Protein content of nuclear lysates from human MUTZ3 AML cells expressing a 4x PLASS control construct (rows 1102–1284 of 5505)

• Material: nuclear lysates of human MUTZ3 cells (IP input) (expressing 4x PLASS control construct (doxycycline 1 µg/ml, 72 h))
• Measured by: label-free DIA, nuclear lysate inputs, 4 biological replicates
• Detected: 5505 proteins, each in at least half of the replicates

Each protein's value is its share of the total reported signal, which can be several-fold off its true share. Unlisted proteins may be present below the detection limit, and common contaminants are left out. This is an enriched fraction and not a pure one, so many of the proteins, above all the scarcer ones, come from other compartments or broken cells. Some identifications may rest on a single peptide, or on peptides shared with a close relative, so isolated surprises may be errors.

| symbol | name | abundance (%) | seen in | known location |
| --- | --- | --- | --- | --- |
| AKR1A1 | Aldo-keto reductase family 1 member A1 | 0.012 | 4/4 | cytoplasm and cytosol |
| PARP14 | Protein mono-ADP-ribosyltransferase PARP14 | 0.012 | 4/4 | nucleus and cytoplasm |
| CHMP1A | Charged multivesicular body protein 1a | 0.012 | 4/4 | cytoplasm and endosome membrane |
| TSFM | Elongation factor Ts, mitochondrial | 0.012 | 4/4 | mitochondrion |
| POGLUT1 | Protein O-glucosyltransferase 1 | 0.012 | 4/4 | endoplasmic reticulum |
| ST13 | Hsc70-interacting protein | 0.012 | 4/4 | cytoplasm |
| ACAD9 | Complex I assembly factor ACAD9, mitochondrial | 0.012 | 4/4 | mitochondrion |
| CHMP2A | Charged multivesicular body protein 2a | 0.012 | 4/4 | late endosome membrane and nucleus |
| ZC3H18 | Zinc finger CCCH domain-containing protein 18 | 0.012 | 4/4 | nucleus |
| UBFD1 | Ubiquitin domain-containing protein UBFD1 | 0.012 | 4/4 |  |
| NTHL1 | Endonuclease III-like protein 1 | 0.012 | 4/4 | nucleus and mitochondrion |
| RUNX1 | Runt-related transcription factor 1 | 0.012 | 4/4 | nucleus |
| CSNK1A1 | Casein kinase I isoform alpha | 0.012 | 4/4 | cytoplasm and cytoskeleton |
| LRPAP1 | Alpha-2-macroglobulin receptor-associated protein | 0.012 | 4/4 | rough endoplasmic reticulum lumen and endoplasmic reticulum |
| WAS | Actin nucleation-promoting factor WAS | 0.012 | 4/4 | cytoplasm and cytoskeleton |
| NDUFAF2 | NADH dehydrogenase [ubiquinone] 1 alpha subcomplex assembly factor 2 | 0.012 | 4/4 | mitochondrion |
| TMEM65 | Transmembrane protein 65 | 0.012 | 4/4 | cell membrane and mitochondrion |
| MFAP1 | Microfibrillar-associated protein 1 | 0.012 | 4/4 | nucleus |
| HPCAL1 | Hippocalcin-like protein 1 | 0.012 | 4/4 | membrane |
| EIF6 | Eukaryotic translation initiation factor 6 | 0.012 | 4/4 | cytoplasm and nucleus |
| YEATS4 | YEATS domain-containing protein 4 | 0.012 | 4/4 | nucleus |
| HNRNPA3 | Heterogeneous nuclear ribonucleoprotein A3 | 0.012 | 4/4 | nucleus |
| SUMO3 | Small ubiquitin-related modifier 3 | 0.012 | 4/4 | cytoplasm and nucleus |
| GPI | Glucose-6-phosphate isomerase | 0.012 | 4/4 | cytoplasm and secreted |
| HSPA4 | Heat shock 70 kDa protein 4 | 0.012 | 4/4 | cytoplasm |
| ZMYM4 | Zinc finger MYM-type protein 4 | 0.012 | 4/4 |  |
| KIF2C | Kinesin-like protein KIF2C | 0.012 | 4/4 | cytoplasm and cytoskeleton |
| IQGAP2 | Ras GTPase-activating-like protein IQGAP2 | 0.012 | 4/4 |  |
| AFG3L2 | Mitochondrial inner membrane m-AAA protease component AFG3L2 | 0.012 | 4/4 | mitochondrion |
| DRAP1 | Dr1-associated corepressor | 0.012 | 4/4 | nucleus |
| OGT | UDP-N-acetylglucosamine--peptide N-acetylglucosaminyltransferase 110 kDa subunit | 0.012 | 4/4 | nucleus and cytoplasm |
| PPIG | Peptidyl-prolyl cis-trans isomerase G | 0.012 | 4/4 | nucleus |
| PGAM1 | Phosphoglycerate mutase 1 | 0.012 | 4/4 |  |
| NDUFA8 | NADH dehydrogenase [ubiquinone] 1 alpha subcomplex subunit 8 | 0.012 | 4/4 | mitochondrion |
| SUPV3L1 | ATP-dependent RNA helicase SUPV3L1, mitochondrial | 0.012 | 4/4 | nucleus and mitochondrion |
| CWF19L1 | CWF19-like protein 1 | 0.012 | 4/4 |  |
| INTS9 | Integrator complex subunit 9 | 0.012 | 4/4 | nucleus and cytoplasm |
| CSDE1 | Cold shock domain-containing protein E1 | 0.012 | 4/4 | cytoplasm and stress granule |
| MRPL37 | Large ribosomal subunit protein mL37 | 0.012 | 4/4 | mitochondrion |
| YTHDF2 | YTH domain-containing family protein 2 | 0.012 | 4/4 | cytoplasm and cytosol |
| MAPK1 | Mitogen-activated protein kinase 1 | 0.012 | 4/4 | cytoplasm and cytoskeleton |
| GNA13 | Guanine nucleotide-binding protein subunit alpha-13 | 0.012 | 4/4 | cell membrane and melanosome |
| LMNB1 | Lamin-B1 | 0.011 | 4/4 | nucleus |
| COPB2 | Coatomer subunit beta' | 0.011 | 4/4 | cytoplasm and cytosol |
| TXNL4A | Thioredoxin-like protein 4A | 0.011 | 4/4 | nucleus |
| INTS2 | Isoform of Q9H0H0, Integrator complex subunit 2 | 0.011 | 4/4 |  |
| MED1 | Mediator of RNA polymerase II transcription subunit 1 | 0.011 | 4/4 | nucleus |
| SRP72 | Signal recognition particle subunit SRP72 | 0.011 | 4/4 | cytoplasm and endoplasmic reticulum |
| GTF2H1 | General transcription factor IIH subunit 1 | 0.011 | 4/4 | nucleus |
| DECR1 | 2,4-dienoyl-CoA reductase [(3E)-enoyl-CoA-producing], mitochondrial | 0.011 | 4/4 | mitochondrion |
| DDX6 | Probable ATP-dependent RNA helicase DDX6 | 0.011 | 4/4 | cytoplasm and p-body |
| ERP44 | Endoplasmic reticulum resident protein 44 | 0.011 | 4/4 | endoplasmic reticulum |
| MTA3 | Metastasis-associated protein MTA3 | 0.011 | 4/4 | nucleus and cytoplasm |
| JPT2 | Jupiter microtubule associated homolog 2 | 0.011 | 4/4 | cytoplasm and nucleus |
| CAPNS1 | Calpain small subunit 1 | 0.011 | 4/4 | cytoplasm and cell membrane |
| HMGN5 | High mobility group nucleosome-binding domain-containing protein 5 | 0.011 | 4/4 | nucleus |
| BST2 | Bone marrow stromal antigen 2 | 0.011 | 4/4 | Golgi and cell membrane |
| MPP1 | 55 kDa erythrocyte membrane protein | 0.011 | 4/4 | cell membrane and cell projection |
| RPS27L | Ribosomal protein eS27-like | 0.011 | 4/4 |  |
| BUB1 | Mitotic checkpoint serine/threonine-protein kinase BUB1 | 0.011 | 4/4 | nucleus and chromosome |
| ZMYM2 | Zinc finger MYM-type protein 2 | 0.011 | 4/4 | nucleus |
| FAF1 | FAS-associated factor 1 | 0.011 | 4/4 | nucleus |
| CDC27 | Cell division cycle protein 27 homolog | 0.011 | 4/4 | nucleus and cytoplasm |
| CTBP1 | C-terminal-binding protein 1 | 0.011 | 4/4 | cytoplasm and nucleus |
| RUVBL1 | RuvB-like 1 | 0.011 | 4/4 | nucleus and nucleoplasm |
| PPP1R18 | Phostensin | 0.011 | 4/4 | cytoplasm and cytoskeleton |
| SERF2 | Small EDRK-rich factor 2 | 0.011 | 4/4 |  |
| DAP3 | Small ribosomal subunit protein mS29 | 0.011 | 4/4 | mitochondrion |
| CCDC12 | Coiled-coil domain-containing protein 12 | 0.011 | 4/4 |  |
| MIDEAS | Isoform of Q6PJG2, Mitotic deacetylase-associated SANT domain protein | 0.011 | 4/4 |  |
| KTN1 | Kinectin | 0.011 | 4/4 | endoplasmic reticulum |
| ZC3H13 | Zinc finger CCCH domain-containing protein 13 | 0.011 | 4/4 | nucleus and nucleoplasm |
| OCIAD1 | OCIA domain-containing protein 1 | 0.011 | 4/4 | endosome |
| PARK7 | Parkinson disease protein 7 | 0.011 | 4/4 | cell membrane and cytoplasm |
| CSF1R | Macrophage colony-stimulating factor 1 receptor | 0.011 | 4/4 | cell membrane |
| EIF2A | Eukaryotic translation initiation factor 2A | 0.011 | 4/4 |  |
| RPS6KA1 | Ribosomal protein S6 kinase alpha-1 | 0.011 | 4/4 | nucleus and cytoplasm |
| MCM6 | DNA replication licensing factor MCM6 | 0.011 | 4/4 | nucleus and chromosome |
| VAV3 | Guanine nucleotide exchange factor VAV3 | 0.011 | 4/4 |  |
| CHCHD3 | MICOS complex subunit MIC19 | 0.011 | 4/4 | mitochondrion and cytoplasm |
| SRBD1 | S1 RNA-binding domain-containing protein 1 | 0.011 | 4/4 |  |
| COPZ1 | Coatomer subunit zeta-1 | 0.011 | 4/4 | cytoplasm and Golgi |
| ZC3H15 | Zinc finger CCCH domain-containing protein 15 | 0.011 | 4/4 | cytoplasm and nucleus |
| PTPRC | Receptor-type tyrosine-protein phosphatase C | 0.011 | 4/4 | cell membrane and membrane raft |
| CDK1 | Cyclin-dependent kinase 1 | 0.011 | 4/4 | nucleus and cytoplasm |
| MCEE | Methylmalonyl-CoA epimerase, mitochondrial | 0.011 | 4/4 | mitochondrion |
| DYNLRB1 | Dynein light chain roadblock-type 1 | 0.011 | 4/4 | cytoplasm and cytoskeleton |
| SYTL4 | Synaptotagmin-like protein 4 | 0.011 | 4/4 | membrane and cell membrane |
| ETFB | Electron transfer flavoprotein subunit beta | 0.011 | 4/4 | mitochondrion |
| RPL36AL | Ribosomal protein eL42-like | 0.011 | 3/4 | cytoplasm |
| MRPS23 | Small ribosomal subunit protein mS23 | 0.011 | 4/4 | mitochondrion |
| RBM42 | RNA-binding protein 42 | 0.011 | 4/4 | nucleus and cytoplasm |
| YLPM1 | YLP motif-containing protein 1 | 0.011 | 4/4 | nucleus |
| MX1 | Interferon-induced GTP-binding protein Mx1 | 0.011 | 4/4 | cytoplasm and endoplasmic reticulum |
| FKBP1A | Peptidyl-prolyl cis-trans isomerase FKBP1A | 0.011 | 4/4 | cytoplasm and cytosol |
| PDLIM2 | PDZ and LIM domain protein 2 | 0.011 | 4/4 | cytoplasm and nucleus |
| CHTOP | Chromatin target of PRMT1 protein | 0.011 | 4/4 | nucleus and nucleolus |
| RBM10 | RNA-binding protein 10 | 0.011 | 4/4 | nucleus |
| RAB7A | Ras-related protein Rab-7a | 0.011 | 4/4 | cytoplasmic vesicle and phagosome membrane |
| SUPT3H | Transcription initiation protein SPT3 homolog | 0.011 | 4/4 | nucleus |
| TIMM44 | Mitochondrial import inner membrane translocase subunit TIM44 | 0.011 | 4/4 | mitochondrion |
| RAB11B | Ras-related protein Rab-11B | 0.011 | 4/4 | recycling endosome membrane and cytoplasmic vesicle |
| RPL36 | Large ribosomal subunit protein eL36 | 0.011 | 4/4 | cytoplasm and cytosol |
| WSCD1 | Sialate:O-sulfotransferase 1 | 0.011 | 4/4 | Golgi |
| CRKL | Crk-like protein | 0.011 | 4/4 |  |
| CDK2 | Cyclin-dependent kinase 2 | 0.011 | 4/4 | cytoplasm and cytoskeleton |
| MTX1 | Metaxin-1 | 0.011 | 4/4 | membrane and mitochondrion |
| EEF1A2 | Elongation factor 1-alpha 2 | 0.011 | 4/4 | endoplasmic reticulum |
| HBS1L | HBS1-like protein | 0.011 | 4/4 | cytoplasm |
| DNAJA1 | DnaJ homolog subfamily A member 1 | 0.011 | 4/4 | membrane and cytoplasm |
| KIN | DNA/RNA-binding protein KIN17 | 0.011 | 4/4 | nucleus and cytoplasm |
| HCFC1 | Host cell factor 1 | 0.011 | 4/4 | cytoplasm and nucleus |
| SSU72 | RNA polymerase II subunit A C-terminal domain phosphatase SSU72 | 0.011 | 4/4 | nucleus and cytoplasm |
| RARS1 | Arginine--tRNA ligase, cytoplasmic | 0.011 | 4/4 | cytoplasm and cytosol |
| NELFB | Negative elongation factor B | 0.011 | 4/4 | nucleus |
| TCERG1 | Isoform of O14776, Transcription elongation regulator 1 | 0.011 | 4/4 |  |
| MED20 | Mediator of RNA polymerase II transcription subunit 20 | 0.011 | 4/4 | nucleus |
| CXXC1 | CXXC-type zinc finger protein 1 | 0.011 | 4/4 | nucleus |
| MRPS18B | Small ribosomal subunit protein mS40 | 0.011 | 4/4 | mitochondrion |
| RIOX2 | Ribosomal oxygenase 2 | 0.011 | 4/4 | nucleus and nucleolus |
| SUGP2 | SURP and G-patch domain-containing protein 2 | 0.011 | 4/4 | nucleus |
| RBBP6 | E3 ubiquitin-protein ligase RBBP6 | 0.011 | 4/4 | nucleus and nucleolus |
| MRPL3 | Large ribosomal subunit protein uL3m | 0.011 | 4/4 | mitochondrion |
| PLCB2 | 1-phosphatidylinositol 4,5-bisphosphate phosphodiesterase beta-2 | 0.011 | 4/4 |  |
| YME1L1 | ATP-dependent zinc metalloprotease YME1L1 | 0.011 | 4/4 | mitochondrion |
| RNASEH2B | Ribonuclease H2 subunit B | 0.011 | 4/4 | nucleus |
| SUPT6H | Transcription elongation factor SPT6 | 0.011 | 4/4 | nucleus |
| NIPSNAP3A | Protein NipSnap homolog 3A | 0.011 | 4/4 | cytoplasm and cytosol |
| DHODH | Dihydroorotate dehydrogenase (quinone), mitochondrial | 0.011 | 4/4 | mitochondrion |
| MRPS10 | Small ribosomal subunit protein uS10m | 0.011 | 4/4 | mitochondrion |
| NOMO3/NOMO2 | BOS complex subunit NOMO3 | 0.011 | 4/4 | endoplasmic reticulum |
| MRPL1 | Large ribosomal subunit protein uL1m | 0.011 | 4/4 | mitochondrion |
| NOVA2 | RNA-binding protein Nova-2 | 0.011 | 4/4 | nucleus |
| MED17 | Mediator of RNA polymerase II transcription subunit 17 | 0.011 | 4/4 | nucleus |
| RSRC1 | Serine/Arginine-related protein 53 | 0.011 | 4/4 | nucleus and cytoplasm |
| SP3 | Transcription factor Sp3 | 0.011 | 4/4 | nucleus and pml body |
| ASF1A | Histone chaperone ASF1A | 0.011 | 4/4 | nucleus and chromosome |
| SLC30A9 | Proton-coupled zinc antiporter SLC30A9, mitochondrial | 0.011 | 4/4 | mitochondrion and nucleus |
| DNAJC10 | DnaJ homolog subfamily C member 10 | 0.011 | 4/4 | endoplasmic reticulum |
| RTF2 | Replication termination factor 2 | 0.011 | 4/4 | chromosome |
| CSNK2A2 | Casein kinase II subunit alpha' | 0.011 | 4/4 | nucleus and cytoplasm |
| TUBG1 | Tubulin gamma-1 chain | 0.011 | 4/4 | cytoplasm and cytoskeleton |
| LSM4 | U6 snRNA-associated Sm-like protein LSm4 | 0.011 | 4/4 | nucleus |
| KIF21A | Kinesin-like protein KIF21A | 0.011 | 4/4 | cytoplasm and cytoskeleton |
| SERPINB1 | Leukocyte elastase inhibitor | 0.011 | 4/4 | secreted and cytoplasm |
| MSH3 | DNA mismatch repair protein Msh3 | 0.011 | 4/4 |  |
| SLTM | SAFB-like transcription modulator | 0.011 | 4/4 | nucleus |
| GATAD2A | Transcriptional repressor p66-alpha | 0.011 | 4/4 | nucleus and chromosome |
| NUDT16 | U8 snoRNA-decapping enzyme | 0.011 | 4/4 | nucleus and nucleoplasm |
| KAT8 | Histone acetyltransferase KAT8 | 0.011 | 4/4 | nucleus and chromosome |
| EEFSEC | Selenocysteine-specific elongation factor | 0.011 | 4/4 | cytoplasm and nucleus |
| MRPL9 | Large ribosomal subunit protein bL9m | 0.011 | 4/4 | mitochondrion |
| HCLS1 | Hematopoietic lineage cell-specific protein | 0.011 | 4/4 | membrane and cytoplasm |
| IWS1 | Protein IWS1 homolog | 0.01 | 4/4 | nucleus |
| EHD4 | EH domain-containing protein 4 | 0.01 | 4/4 | early endosome membrane and recycling endosome membrane |
| RPL9 | Large ribosomal subunit protein uL6 | 0.01 | 4/4 | cytoplasm |
| EXOSC7 | Exosome complex component RRP42 | 0.01 | 4/4 | nucleus and nucleolus |
| PGD | 6-phosphogluconate dehydrogenase, decarboxylating | 0.01 | 4/4 | cytoplasm |
| POLR2B | DNA-directed RNA polymerase II subunit RPB2 | 0.01 | 4/4 | nucleus |
| MEF2D | Myocyte-specific enhancer factor 2D | 0.01 | 4/4 | nucleus |
| PBRM1 | Protein polybromo-1 | 0.01 | 4/4 | nucleus |
| NHERF1 | Na(+)/H(+) exchange regulatory cofactor NHE-RF1 | 0.01 | 4/4 | cytoplasm and apical cell membrane |
| NELFCD | Negative elongation factor C/D | 0.01 | 4/4 | nucleus |
| MX2 | Interferon-induced GTP-binding protein Mx2 | 0.01 | 4/4 | cytoplasm and nucleus |
| MRPL39 | Large ribosomal subunit protein mL39 | 0.01 | 4/4 | mitochondrion |
| FRG1 | Protein FRG1 | 0.01 | 4/4 | nucleus and cajal body |
| GNAQ | Guanine nucleotide-binding protein G(q) subunit alpha | 0.01 | 4/4 | cell membrane and Golgi |
| VPS26B | Vacuolar protein sorting-associated protein 26B | 0.01 | 4/4 | cytoplasm and membrane |
| MRPL43 | Large ribosomal subunit protein mL43 | 0.01 | 4/4 | mitochondrion |
| MRPL18 | Large ribosomal subunit protein uL18m | 0.01 | 4/4 | mitochondrion |
| TRMT1L | tRNA (guanine(27)-N(2))-dimethyltransferase | 0.01 | 4/4 | nucleus and nucleolus |
| FMNL1 | Formin-like protein 1 | 0.01 | 4/4 | cytoplasm and cell membrane |
| RBM33 | RNA-binding protein 33 | 0.01 | 4/4 | nucleus and cytoplasm |
| BIN2 | Bridging integrator 2 | 0.01 | 4/4 | cytoplasm and cell projection |
| ARID1B | AT-rich interactive domain-containing protein 1B | 0.01 | 4/4 | nucleus |
| PCMT1 | Protein-L-isoaspartate(D-aspartate) O-methyltransferase | 0.01 | 4/4 | cytoplasm and cytosol |
| GTF2H4 | General transcription factor IIH subunit 4 | 0.01 | 4/4 | nucleus |
| ARCN1 | Coatomer subunit delta | 0.01 | 4/4 | cytoplasm and Golgi |
| POLR2A | DNA-directed RNA polymerase II subunit RPB1 | 0.01 | 4/4 | nucleus and cytoplasm |
| CTBP2 | C-terminal-binding protein 2 | 0.01 | 4/4 | nucleus and synapse |
| B2M | Beta-2-microglobulin | 0.01 | 4/4 | secreted and cell surface |
| SCAF8 | SR-related and CTD-associated factor 8 | 0.01 | 4/4 | nucleus |
| TPP1 | Tripeptidyl-peptidase 1 | 0.01 | 4/4 | lysosome and melanosome |